**VC_A0628 (SecA-related protein), Vibrio cholerae**

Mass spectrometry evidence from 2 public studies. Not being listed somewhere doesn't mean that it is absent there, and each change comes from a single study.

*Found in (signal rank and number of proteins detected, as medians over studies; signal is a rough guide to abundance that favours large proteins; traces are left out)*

* cultured cells	no. 500 of 2200 (1 study)

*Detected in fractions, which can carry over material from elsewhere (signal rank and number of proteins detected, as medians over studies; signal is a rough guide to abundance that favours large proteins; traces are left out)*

* cultured cells, membranes	no. 240 of 1700 (1 study)

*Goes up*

* Vibrio cholerae cells | rpoN knockout vs wild type | 2.1-fold (n=4)
* Vibrio cholerae cells | luxO knockout vs wild type | 1.5-fold (n=4)

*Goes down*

* Vibrio cholerae cells | luxO and hapR double knockout vs luxO knockout | 1.4-fold (n=4)